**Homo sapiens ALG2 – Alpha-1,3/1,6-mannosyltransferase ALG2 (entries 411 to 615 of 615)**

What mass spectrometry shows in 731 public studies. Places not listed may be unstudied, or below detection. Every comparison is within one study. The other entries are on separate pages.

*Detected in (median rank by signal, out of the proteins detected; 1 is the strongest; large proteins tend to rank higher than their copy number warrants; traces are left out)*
- DAOY cells  #3600 of 5900 (2 studies, 2400 to 4700)
- brain  #3500 of 5700 (2 studies, 3000 to 4000)
- HPAF-II cells  #3300 of 4900 (1 study)
- LS180 cells  #4900 of 11000 (1 study)
- NIH:OVCAR-3 cells  #3300 of 4900 (1 study)
- A549 cells (Homo sapiens with Influenza B virus)  #3400 of 5300 (1 study)
- leukemic stem/progenitor cells  #4200 of 7800 (1 study)
- breast  #4000 of 7300 (1 study)
- NCI-H2030 cells  #4200 of 7900 (1 study)
- LM2 cells  #4100 of 7400 (1 study)
- hESC-derived organoids  #4000 of 7200 (1 study)
- mobilized peripheral blood CD34+ cells  #4300 of 8300 (1 study)
- left ventricle  #3900 of 6700 (2 studies, 3800 to 4000)
- Jurkat cells  #4100 of 7600 (6 studies, 2900 to 5200)
- MEG-01 cells  #4100 of 7300 (2 studies, 3600 to 4500)
- iPSC-derived dopaminergic neurons  #4500 of 8800 (1 study)
- THP-1 cells (Homo sapiens with Semliki Forest virus)  #3400 of 4900 (1 study)
- U251 cells  #3500 of 5400 (1 study)
- HEK293T cells  #4100 of 7200 (17 studies, middle half 3400 to 4400)
- cerebral cortex  #3600 of 5600 (3 studies, 3000 to 4000)
- CD8+ CAR-T cells  #3900 of 6400 (1 study)
- jejunal enteroids  #4000 of 6700 (1 study)
- CA1 region of hippocampus  #3600 of 5300 (1 study)
- SK-N-BE(2) cells  #4000 of 6800 (2 studies, 3400 to 4700)
- peripheral blood mononuclear cells  #3900 of 6300 (3 studies, 3300 to 4200)
- VCaP cells  #4200 of 7100 (1 study)
- low-grade serous ovarian carcinoma cell lines  #3700 of 5500 (1 study)
- A549-hACE2 cells  #4100 of 6700 (1 study)
- MEL202 R625G-DEG cells  #4400 of 7900 (1 study)
- A549-hACE2 cells (Homo sapiens with Severe acute respiratory syndrome coronavirus 2)  #4100 of 6700 (1 study)
- mesangial cells  #4100 of 6800 (1 study)
- SK-N-BE(2) cells (Homo sapiens with Human alphaherpesvirus 3)  #3800 of 5600 (1 study)
- lymphoma cell lines  #4800 of 9100 (1 study)
- RC-K8 cells  #4500 of 7800 (1 study)
- A549 cells (Homo sapiens with Simian adenovirus Y25 with Severe acute respiratory syndrome coronavirus 2)  #4000 of 6400 (1 study)
- 1321N1 cells  #5300 of 11000 (1 study)
- U937 cells  #4100 of 6400 (1 study)
- naive T cells  #3700 of 5400 (1 study)
- iPSC-derived neuronal cells  #4500 of 7600 (1 study)
- OCI-Ly1 cells  #4600 of 7900 (1 study)
- LPS141 cells  #4200 of 6600 (1 study)
- MCF7 and T47D cells  #4500 of 7400 (1 study)
- NCI-H292 cells  #4000 of 6000 (1 study)
- SW620 cells  #4300 of 6800 (3 studies, 3700 to 4300)
- PLB-985 cells  #4100 of 5900 (1 study)
- synovial membrane  #4500 of 7000 (1 study)
- NALM-6 cells  #4800 of 8100 (1 study)
- SK-MEL-2 cells  #4400 of 6600 (1 study)
- tumor  #4300 of 6200 (1 study)
- embryoid bodies  #4700 of 7200 (1 study)
- H460 cells  #4500 of 6500 (1 study)
- JJN-3 cells  #5100 of 8400 (1 study)
- K562 cells  #4700 of 7000 (11 studies, middle half 3500 to 4900)
- SEM cells  #5400 of 8100 (1 study)

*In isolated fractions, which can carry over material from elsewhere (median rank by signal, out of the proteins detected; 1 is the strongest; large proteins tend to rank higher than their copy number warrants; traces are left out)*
- myeloma plasma cells, cell surface  #310 of 2000 (1 study)
- retinal pigment epithelium, mitochondria-enriched fraction  #460 of 4100 (1 study)
- THP-1 macrophages, lipid droplets  #340 of 1600 (1 study)
- HT-1197 cells, amyloid fraction  #400 of 1500 (1 study)
- HEK293T cells, REEP5-positive ER membrane vesicles  #680 of 3700 (1 study)
- NB-EBC1 cells, plasma membrane  #840 of 5000 (1 study)
- AMO-1 cells, cell surface  #720 of 3400 (1 study)
- MM.1S cells, cell surface  #670 of 2900 (1 study)
- glioblastoma cells, mitochondria-associated membranes  #1100 of 7500 (1 study)
- liver, microsomes  #850 of 3800 (1 study)
- NGP cells, plasma membrane  #1000 of 5500 (1 study)
- plasma cells, cell surface  #860 of 3500 (1 study)
- SK-N-BE(2)-C cells, plasma membrane  #1100 of 4900 (1 study)
- IMR-90 cells, insoluble fraction  #1300 of 7300 (1 study)
- neuroblastoma xenograft, plasma membrane  #1100 of 4300 (1 study)
- HCT116 cells, nucleus  #1400 of 4700 (1 study)
- angular gyrus, sarkosyl-insoluble fraction  #1800 of 7500 (1 study)
- cerebral cortex, microvessels  #1600 of 6100 (1 study)
- A549 cells, early endosomes (Homo sapiens with Influenza A virus)  #1800 of 7400 (1 study)

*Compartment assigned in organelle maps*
- endoplasmic reticulum  Flp-In 293 cells, MRC-5 cells, fibroblasts, liver, HEK293 cells, SGBS adipocytes, THP-1 cells, iNeurons, CFBE41o- cells, A549 cells

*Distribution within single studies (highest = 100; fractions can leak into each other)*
- thyroid cancer cells 100, upper aerodigestive tract cancer cell lines 65, central nervous system cancer cell lines 58, soft tissue cancer cell lines 53, down to haematopoietic and lymphoid cancer cell lines 24
- MDA-MB-157 cells 100, BT-20 cells 92, SUM149PT cells 75, HCC38 cells 64, down to T47D cells 40
- SUM185PE cells 100, MDA-MB-231 cells 92, MDA-MB-468 cells 70, HCC2157 cells 68, down to MDA-MB-453 cells 44
- hepatocytes 100, hepatic stellate cells 36, Kupffer cells 22, liver sinusoidal endothelial cells 13
- foreskin fibroblasts 100, induced pluripotent stem cells 57, embryoid bodies 44
- G-361 cells 100, RPMI-7951 cells 99, SK-MEL-3 cells 76, A375 cells 46, down to SK-MEL-1 cells 33
- TALL-104 cells 100, Kasumi-10 cells 85, COG-LL-355h cells 82, CCRF-SB cells 81, down to PF-382 cells 38
- COR-L24 cells 100, SU.86.86 cells 62, TT cells 31, KYSE-270 cells 29
- CAL-33 cells 100, SK-N-AS cells 45, Jurkat cells 29, HEK293T cells 27
- SNU-387 cells 100, HepG2 cells 91, PLC/PRF/5 cells 84, Huh7 cells 79, down to HLF cells 16
- NCI-H1975 cells 100, LPS141 cells 68, MCF7 cells 64, BLM cells 61, down to K562 cells 28
- AsPC-1 cells 100, Panc 10.05 cells 49, MIA PaCa-2 cells 43, SW1990 cells 37, down to PANC-1 cells 9
- HepG2 cells 100, GAMG cells 41, MCF7 cells 40, LNCaP cells 33, down to U2OS cells 8
- SNU-387 cells 100, HepG2 cells 92, PLC/PRF/5 cells 85, Huh7 cells 80, down to HLF cells 16
- MDA-MB-231 cells 100, MCF10A cells 50, BT-549 cells 24
- fractions of HEK293T cells: REEP5-positive ER membrane vesicles 100, microsomes 20, whole 11
- fractions of HEK293T cells: SEC61b-positive ER membrane vesicles 100, microsomes 27, whole 10
- fractions of MDA-MB-231 cells: motile vesicles 100, blebbisomes 76, large extracellular vesicles 45, small extracellular vesicles 8

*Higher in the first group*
- 6 Gy irradiation (48 h) vs untreated, in PBRM1 knockout cells — human 1BR3-hTERT immortalized fibroblasts — 1.5x (n=2)
- CR-1-31-B (10 nM, 36 h) vs DMSO — human A375 melanoma cells — 2.1x (n=4)
- CR-1-31-B (10 nM, 36 h) vs DMSO — BRAF-inhibitor-resistant human A375R melanoma cells selected with PLX4032 — 1.6x (n=4)
- A. baumannii outer membrane vesicles (100 μg/ml, 3 h) vs PBS — human A549 lung epithelial cells — 1.4x (n=5)
- LPS (24 h) vs untreated — differentiated polarized monolayers of human ARPE-19 cells — 1.3x (n=3)
- osteogenic induction for 14 days vs growth medium (day 0), mock control cells — human ASC/TERT1 adipose-derived mesenchymal stem cells carrying an empty vector — 1.8x (n=3)
- adipogenic differentiation (14 days) vs undifferentiated — human bone marrow-derived mesenchymal stromal cells expanded in culture — 2.2x (n=5)
- tazemetostat vs DMSO, wild-type HIV-1 infection — human CD4+ T cells infected in vitro with wild-type HIV-1 — 1.6x (n=6)
- covalent PIN1 inhibitor CL41 vs DMSO — cultured human cells — 1.3x (n=2)
- Torin plus ATR inhibitor vs Torin alone — cultured human cells (FamC set) — 1.5x (n=4)
- Torin plus ATR inhibitor vs Torin alone — cultured human cells (FamB set) — 1.4x (n=4)
- FBL knockdown vs scrambled control, 96 h — cultured human cells — 1.3x (n=3)
- STM METTL3 inhibitor vs DMSO — cultured human cells — 1.5x (n=4)
- IFNα2a vs untreated, in USP18 knockout — human HAP1 cells — quantified only in KO + IFN (n=3)
- hypoxia (1% O2, 1 week) vs normoxia (21% O2) — human HEK293 wild-type cells — 1.8x (n=3)
- PHD2 and GSTP1 double knockout vs control — human HT29 colorectal cancer cells — 1.5x (n=3)
- 50 µM mitragynine (24 h) vs DMSO vehicle — human HT-29 colorectal adenocarcinoma cells — 2.1x (n=5)
- MERS-CoV infection (24 h) vs mock — human Huh7 hepatoma cells — 1.5x (n=3)
- Inflachromene (5 days) vs untreated — proliferative early-passage human IMR90 lung fibroblasts — 2.2x (n=3)
- induced hepatocytes vs iPSCs, both control — induced hepatocytes differentiated from human iPSCs in culture vs human induced pluripotent stem cells — 2.4x (n=5)
- day 2 vs day 0 of neuronal differentiation — H9 human embryonic stem cells differentiating into induced neurons by NGN2 induction — 1.5x (n=2)
- day 4 vs day 0 of neuronal differentiation — H9 human embryonic stem cells differentiating into induced neurons by NGN2 induction — 1.3x (n=2)
- day 8 vs day 0 of neuronal differentiation — H9 human embryonic stem cells differentiating into induced neurons by NGN2 induction — 1.3x (n=2)
- ATG12 knockout vs wild type — day-12 induced neurons derived from human H9 embryonic stem cells — 1.3x (n=3)
- ATG12 knockout vs wild type — human H9 embryonic stem cell-derived induced neurons at day 20 of differentiation — 1.4x (n=4)
- day 60 vs day 5 of maturation, cTnC D65A mutant — human iPSC-derived cardiomyocytes — 2.3x (n=3)
- day 17 of differentiation vs day 0 — human induced pluripotent stem cells differentiated into keratinocytes in culture — 1.8x (n=5)
- day 3 of neuronal differentiation vs undifferentiated iPSCs — human KOLF2.1J iPSCs differentiated into neurons in culture — 1.6x (n=5)
- day 7 of neuronal differentiation vs undifferentiated iPSCs — human KOLF2.1J iPSCs differentiated into neurons in culture — 2.1x (n=5)
- day 10 of neuronal differentiation vs undifferentiated iPSCs — human KOLF2.1J iPSCs differentiated into neurons in culture — 1.6x (n=5)
- day 14 of neuronal differentiation vs undifferentiated iPSCs — human KOLF2.1J iPSCs differentiated into neurons in culture — 1.8x (n=5)
- day 21 of neuronal differentiation vs undifferentiated iPSCs — human KOLF2.1J iPSCs differentiated into neurons in culture — 1.7x (n=5)
- day 5 vs day 0 of doxycycline-induced NGN3 differentiation — human NGN3-inducible iPSC-derived neurons (NGN3m line) differentiated in culture — 1.5x (n=3)
- day 4 of differentiation vs day 0 iPSCs — human Ff-I01 iPSCs differentiated into hepatocyte-like cells in 2D culture — 1.6x (n=2)
- day 7 of differentiation vs day 0 iPSCs — human Ff-I01 iPSCs differentiated into hepatocyte-like cells in 2D culture — 2.1x (n=3)
- day 9 of differentiation vs day 0 iPSCs — human Ff-I01 iPSCs differentiated into hepatocyte-like cells in 2D culture — 1.6x (n=3)
- day 11 of differentiation vs day 0 iPSCs — human Ff-I01 iPSCs differentiated into hepatocyte-like cells in 2D culture — 2x (n=3); this study has 3 more such comparisons
- apical-out suspension culture vs Matrigel culture, both in differentiation medium for 6 days — human jejunal enteroids derived from adult stem cells — 2.3x (n=4)
- CTL019 CAR-T cells (3 days) vs no CAR-T cells, non-targeting control — human JeKo-1 mantle cell lymphoma cells with CRISPR activation — 2x (n=3)
- activation for 18 h vs unstimulated — human Jurkat T cells — 1.7x (n=3)
- CDS2 knockout vs control sgRNA — human K562 leukemia cells — 1.6x (n=4)
- 10 nM R1881 vs ethanol vehicle — human LNCaP cells grown in charcoal-stripped serum medium — 1.8x (n=3)
- compound T (48 h) vs DMSO — human LNCaP cells — 1.6x (n=3)
- TGF-β1 (10 days) vs untreated — human MCF10A cells — 1.4x (n=2)
- tamoxifen-resistant (TAMR) vs parental, both serum-starved and unstimulated — human MCF7 breast cancer cells — 1.5x (n=3)
- palbociclib (7 days) vs DMSO, in serum-containing medium — human MDA-MB-231 breast cancer cells — 1.3x (n=2)
- palbociclib (7 days) vs DMSO, serum-free medium for the last 24 h — human MDA-MB-231 breast cancer cells — 1.4x (n=3)
- TR-57 (150 nM, 48 h) vs DMSO vehicle — human MDA-MB-231 triple-negative breast cancer cells — 1.5x (n=11)
- MDA-MB-231 triple-negative breast cancer cells vs non-tumorigenic MCF-10A cells — human MDA-MB-231 breast cancer cells vs human MCF-10A breast epithelial cells — 2x (n=9)
- IGF1 supplementation vs none, day 9 of differentiation — primary human myotubes differentiated in culture from skeletal muscle myoblasts in serum-free medium — 1.6x (n=4)
- IGF1 supplementation vs none, day 10 of differentiation — primary human myotubes differentiated in culture from skeletal muscle myoblasts in serum-free medium — 1.7x (n=4)
- CDS2 knockout vs control sgRNA — human NCI-H2030 lung cancer cells — 1.5x (n=4)
- doxycycline-induced CDS2 knockout vs DMSO vehicle — human OMM2.5 uveal melanoma cells expressing Cas9 with a doxycycline-inducible CDS2 sgRNA — 1.7x (n=3)
- JWJ-01-306 (5 days) vs DMSO — human pancreatic ductal adenocarcinoma cells — 1.9x (n=3)
- sotorasib plus JWJ-01-306 vs sotorasib alone (5 days) — human pancreatic ductal adenocarcinoma cells — 1.7x (n=3)
- day 59 duct-like organoids vs day 13 pancreatic progenitors — pancreatic cells differentiated in vitro from human embryonic stem cell line HUES8 — 1.4x (n=3)
- 500 nM brequinar (7 days) vs DMSO — human PaTu-8902 pancreatic cancer cells — 1.6x (n=3)
- 5 uM brequinar (7 days) vs DMSO — human PaTu-8902 pancreatic cancer cells — 2.1x (n=3)
- compound T (48 h) vs DMSO — human PC3 cells — 2x (n=3)
- β-boswellic acid (50 µM, 48 h) vs untreated — human PC-3 prostate cancer cells — 1.5x (n=3)
- day 8 vs day 0 of neuronal induction, 2D culture — human ReNcell neural stem cells differentiated into neurons — 1.5x (n=2)
- day 18 vs day 0 of neuronal induction, 2D culture — human ReNcell neural stem cells differentiated into neurons — 1.6x (n=2)
- day 3 vs day 0 of neuronal induction, 3D culture — human ReNcell neural stem cells differentiated into neurons — 1.4x (n=2)
- day 8 vs day 0 of neuronal induction, 3D culture — human ReNcell neural stem cells differentiated into neurons — 1.4x (n=2)
- day 18 vs day 0 of neuronal induction, 3D culture — human ReNcell neural stem cells differentiated into neurons — 1.6x (n=2)
- 10 µM TBBPA vs DMSO (8 days) — in vitro differentiated human SGBS adipocytes — 2x (n=4)
- 10 µM TCBPA vs DMSO (8 days) — in vitro differentiated human SGBS adipocytes — 1.5x (n=4)
- differentiated vs undifferentiated, wild type — human SH-SY5Y neuroblastoma cells — 1.5x (n=3)
- FT671 vs DMSO, undifferentiated — human SH-SY5Y neuroblastoma cells — 1.9x (n=3)
- retinoic acid in 10% FBS for 6 days vs undifferentiated — human SH-SY5Y neuroblastoma cells — 2.3x (n=3)
- retinoic acid then retinoic acid plus TPA in 10% FBS for 6 days vs undifferentiated — human SH-SY5Y neuroblastoma cells — 2.2x (n=3)
- retinoic acid in 3% FBS for 6 days vs undifferentiated — human SH-SY5Y neuroblastoma cells — 1.9x (n=3)
- differentiation for 10 days vs undifferentiated, wild type — human SH-SY5Y neuroblastoma cells — 2.2x (n=3)
- VZV infection (48 h) vs uninfected — human SK-N-BE2 neuroblastoma cells — 1.5x (n=12)
- PIK3R2 siRNA vs nonspecific siRNA — human SKOV3 ovarian cancer cells — 1.7x (n=3)
- MZ1-resistant vs parental — human SUM159 breast cancer cells — 1.7x (n=4)
- Semliki Forest virus infection vs mock — human THP-1 cells — 1.6x (n=4)
- MVA infection (12 h) vs mock-infected (12 h) — PMA-differentiated human THP-1 macrophages — 1.3x (n=2)
- PMA-differentiated M0 macrophages vs undifferentiated THP-1 monocytes — PMA-differentiated human THP-1 macrophages vs human THP-1 cells — 2.3x (n=3)
- 1 nM R1881 for 28 h vs DMSO — human VCaP prostate cancer cells after 2 days in hormone-deprived medium — 1.9x (n=3)
- etoposide-resistant WERI-ETOR vs parental WERI-RB1 — human WERI-RB1 retinoblastoma cells — 1.8x (n=5)

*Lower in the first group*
- BT-549 triple-negative breast cancer cells vs non-tumorigenic MCF-10A cells — human BT-549 breast cancer cells vs human MCF-10A breast epithelial cells — 2x (n=9)
- Torin vs DMSO — cultured human cells (FamC set) — 1.4x (n=4)
- neoplastic parenchyma vs histologically healthy acinar parenchyma — microdissected parenchymal regions of pancreas from pancreatic ductal adenocarcinoma patients — 3.2x (n=9)
- invasive carcinoma vs FOXJ1-negative epithelium — laser-microdissected epithelial cells from human fallopian tube lesions and high-grade serous carcinoma — 2.2x (n=6)
- iPSC 201B7 vs parental dermal fibroblasts — human induced pluripotent stem cells 201B7 vs human dermal fibroblasts HDF1388 in culture — 2.5x (n=3)
- radioresistant vs parental (radiosensitive) — human MDA-MB-231 triple-negative breast cancer cells — 1.7x (n=3)
- pancreatoblastoma vs normal — formalin-fixed paraffin-embedded pancreas tissue from people — 2.7x (n=9)
- pancreatic ductal adenocarcinoma vs normal — formalin-fixed paraffin-embedded pancreas tissue from people — 4.9x (n=9)
- pancreatoblastoma vs acinar cell carcinoma — formalin-fixed paraffin-embedded pancreas tissue from people — 2.3x (n=10)

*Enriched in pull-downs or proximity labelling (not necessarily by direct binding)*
- HA-ATL3 pull-down vs HA tag alone, mock-infected — anti-HA pull-downs from human A549 cells constitutively expressing HA-tagged proteins — quantified only in ATL3 mock (n=4)
- calnexin-HA pull-down vs untagged-cell pull-down, mock-infected — anti-HA pull-downs of ER-enriched post-mitochondrial fractions from human A549 cells — 2.8x (n=6)
- 3xFLAG-AMBRA1 pull-down vs 3xFLAG alone, both with pevonedistat — anti-FLAG pull-downs from human CHLA-266 atypical teratoid rhabdoid tumor cells — 2.5x (n=5)
- wild-type envelope pull-down vs control pull-down — anti-FLAG pull-downs from human HaCaT keratinocytes expressing FLAG-tagged dengue virus envelope protein — 3.2x (n=3)
- ER-tag anti-HA IP vs control-tag IP — human HEK293T cells expressing EMC3-mScarlet epitope-tag constructs — quantified only in ER IP (n=3)
- Flag-UBL3 pull-down vs Flag empty vector — anti-FLAG pull-downs from human MDA-MB-231 cells — 6.6x (n=3)

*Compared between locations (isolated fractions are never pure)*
- late vs early endosomes, infected without amphotericin B — Homo sapiens A549 cells — 1.7x lower (n=3)
- membrane/organelle fraction vs cytosol, resting cells — Homo sapiens CD4+ T cells — 4.6x higher (n=3)
- isolated cerebral vessels vs bulk cortical tissue — cortical brain tissue of healthy adult humans — 6.5x higher (n=4)
- cultured fibroblasts vs cultured keratinocytes — Homo sapiens — 1.9x lower (n=5)
- fibroblasts vs embryonic stem cells — Homo sapiens — 1.9x higher (n=3)
- fibroblasts vs iPSCs — Homo sapiens — 1.8x higher (n=3)
- foreskin fibroblasts vs H9 embryonic stem cells — Homo sapiens — 1.6x higher (n=3)
- microsomes vs cell lysate — human HEK293T cells expressing cleavable epitope-tagged REEP5 — 1.8x higher (n=3)
- hepatic stellate cells vs hepatocytes — Homo sapiens — 2.5x lower (n=3)
- HepG2 cells vs PH5CH hepatocytes — Homo sapiens — 2.7x higher (n=3)
- HUVECs vs iPSCs — Homo sapiens — 1.6x higher (n=3)
- liver sinusoidal endothelial cells vs hepatocytes — Homo sapiens — 6.7x lower (n=3)
- MoVes vs small EVs — extracellular vesicles from human MDA-MB-231 breast cancer cells — 12x higher (n=3)
- hSYN1::dTomato+ neurons vs SOX2::EGFP+ progenitors at day 40 — Homo sapiens — 1.4x lower (n=3)
- ductal organoids vs exocrine tissue — Homo sapiens — 4.6x lower (n=2)
- RS4;11 B-ALL cells vs EBV B lymphoblastoid cells — Homo sapiens cell surface — 3.5x lower (n=3)
- SCC-25 cells vs HSC-6 cells — Homo sapiens — 3.6x higher (n=3)